Flagellin (fliC) in Escherichia coli

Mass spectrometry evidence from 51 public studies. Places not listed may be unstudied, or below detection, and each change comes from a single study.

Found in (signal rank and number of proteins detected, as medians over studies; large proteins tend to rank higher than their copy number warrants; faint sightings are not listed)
biofilm [no. 60 of 2100 (2 studies, 51 to 69)]
cultured cells [no. 150 of 1700 (39 studies, middle half 40 to 380)]

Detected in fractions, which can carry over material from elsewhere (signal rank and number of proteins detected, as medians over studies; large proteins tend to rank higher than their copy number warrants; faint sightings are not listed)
cultured cells, cell surface [no. 1 of 700 (1 study)]
colony biofilm, outer membrane and extracellular matrix [no. 1 of 610 (1 study)]
cultured cells, outer membrane vesicles [no. 1 of 210 (1 study)]
cultured cells, extracellular vesicles [no. 3 of 750 (1 study)]
culture medium (Escherichia phage lambda with Escherichia coli) [no. 150 of 1500 (1 study)]
cultured cells, insoluble fraction [no. 240 of 2100 (1 study)]
cultured cells, soluble high molecular weight fraction [no. 260 of 1800 (1 study)]
cultured cells, soluble fraction [no. 420 of 2100 (1 study)]

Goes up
human serum vs RPMI medium, 2 h, in Escherichia coli clinical strain MS14384 cells: 8.9-fold (n=6)
sdsR deletion vs wild type, in Escherichia coli K-12 MG1655 cells grown in Gutnick minimal medium and nitrogen-starved for 24 h: 1.3-fold (n=3)
hfq deletion vs wild type, in Escherichia coli K-12 MG1655 cells grown in Gutnick minimal medium and nitrogen-starved for 24 h: 4.6-fold (n=3)
nitroxoline-resistant mutant M7 vs wild type, in Escherichia coli ATCC 25922 grown to early stationary phase in Mueller-Hinton broth: 1.8-fold (n=4)
5x rnpA49 amplification vs rnpA49 parent, both at 30 C, in Escherichia coli K-12 MG1655 cultures: 3.3-fold (n=2)
5x rnpA49 amplification vs rnpA49 parent, both at 40 C, in Escherichia coli K-12 MG1655 cultures: 2.6-fold (n=2)
mnmA deletion vs wild type, in Escherichia coli BW25113 cells grown anaerobically in LB with nitrate: 2.5-fold (n=3)
argR deletion vs wild type, both in glucose plus L-arginine, in Escherichia coli BW25113 cells grown in M9 minimal medium: quantified only in argR Arg (n=3)
argR deletion vs wild type, both in glucose plus casamino acids, in Escherichia coli BW25113 cells grown in M9 minimal medium: quantified only in argR CAA (n=3)
glucose plus casamino acids vs glucose only, argR deletion, in Escherichia coli BW25113 cells grown in M9 minimal medium: 6.9-fold (n=3)
EPEC-0 infection (2 h) vs uninfected, in human SNU-C5 colorectal cancer cells: 7.8-fold (n=2)
EPEC-1 infection (2 h) vs uninfected, in human SNU-C5 colorectal cancer cells: 69-fold (n=2)
EPEC-2 infection (2 h) vs uninfected, in human SNU-C5 colorectal cancer cells: 38-fold (n=2)
EPEC-1 TirAA infection (2 h) vs uninfected, in human SNU-C5 colorectal cancer cells: 120-fold (n=2)

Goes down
TMN-selected variant TMN_2 vs parental strain, both water controls, in biofilms of Escherichia coli variant TMN_2 derived from strain Ec1655 vs biofilms of Escherichia coli strain Ec1655: 1.9-fold (n=4)
periplasmic hGH production (DsbA signal peptide) vs empty vector, in Escherichia coli W3110 Δrha cells carrying a rhamnose-inducible expression vector, grown in LB: 3.3-fold (n=3)
periplasmic hGH production (OmpA signal peptide) vs empty vector, in Escherichia coli W3110 Δrha cells carrying a rhamnose-inducible expression vector, grown in LB: 3.6-fold (n=3)
periplasmic hGH production (PhoA signal peptide) vs empty vector, in Escherichia coli W3110 Δrha cells carrying a rhamnose-inducible expression vector, grown in LB: 3.7-fold (n=3)
nanopillar surface NW-850-5 vs smooth titanium control surface, in Escherichia coli K12 cells recovered from titanium discs after 24 h: 1.7-fold (n=3)
90 min outgrowth vs stationary phase (0 min), in Escherichia coli K-12 cells growing in LB: 2.4-fold (n=2)
carbon starvation (4 h in M9 salts without carbon) vs exponential growth in LB, in Escherichia coli K-12 cultures grown in LB: 10-fold (n=2)
reduced CM-AMP1 (sub-lethal) vs untreated, in Escherichia coli K-12 cultures: 18-fold (n=5)
nitroxoline-resistant mutant M10 vs wild type, in Escherichia coli ATCC 25922 grown to early stationary phase in Mueller-Hinton broth: 72-fold (n=4)
cystobactamid-resistant mutant vs wild type, in Escherichia coli clinical isolate 2 cultured to early stationary phase: quantified only in Isolate 2 WT (n=4)
cystobactamid-resistant mutant vs wild type, in Escherichia coli clinical isolate 3 cultured to early stationary phase: 7.3-fold (n=4)
tolC ybjP double deletion vs wild type, exponential phase, in Escherichia coli BW25113 cells grown in Mueller Hinton broth, exponential phase: 460-fold (n=3)
tolC ybjP double deletion vs wild type, stationary phase, in Escherichia coli BW25113 cells grown in Mueller Hinton broth, stationary phase: 670-fold (n=3)
Resc4 expression vs natural metC expression, in soluble fraction of E. coli delta metC cells grown in minimal medium to stationary phase: quantified only in metC soluble (n=3)
tsp deletion vs wild type, in Escherichia coli K-12 MG1655 cells in late stationary phase LB culture: 10-fold (n=3)

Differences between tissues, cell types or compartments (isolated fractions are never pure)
Tris/SDS-soluble fraction vs Tris-soluble fraction, in Escherichia coli K-12 MG1655 cells grown in LB to early stationary phase: quantified only in SDS-soluble (n=3)
outer membrane vesicles vs parent whole bacteria, in Escherichia coli cultured cells: 260-fold higher (n=3)